# TG 55:8

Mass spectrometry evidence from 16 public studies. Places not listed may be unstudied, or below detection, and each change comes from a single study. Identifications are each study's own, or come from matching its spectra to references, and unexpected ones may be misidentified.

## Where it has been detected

* blood plasma (Homo sapiens) [4 studies]
* blood serum (Homo sapiens) [2 studies]
* liver (Mus musculus) [2 studies]
* Huh-7 Lok cells (Homo sapiens) [1 study]
* Hep3B cells (Homo sapiens) [1 study]
* retina (Mus musculus) [1 study]
* sciatic nerve (Mus musculus) [1 study]
* blood plasma (Mus musculus) [1 study]
* epididymal adipose tissue (Mus musculus) [1 study]
* skeletal muscle (Mus musculus) [1 study]
* kidney (Mus musculus) [1 study]
* blood plasma (Rattus norvegicus) [1 study]
* supraspinatus muscle (Rattus norvegicus) [1 study]
* distal colon (Rattus norvegicus) [1 study]
* blood serum (Rattus norvegicus) [1 study]

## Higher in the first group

* fish oil vs no fish oil, without tumor — distal colon of rats — 10-fold (n=3)
* oleic acid (24 h) vs basal medium, in wild-type PNPLA3 cells — human Hep3B cells expressing wild-type PNPLA3 — 3.6-fold (n=12)
* oleic acid (24 h) vs basal medium, in PNPLA3(I148M) cells — human Hep3B cells expressing PNPLA3(I148M) — 2.2-fold (n=12)
* db/db diabetic vs db/m control — sciatic nerve of mice — 1.6-fold (n=10)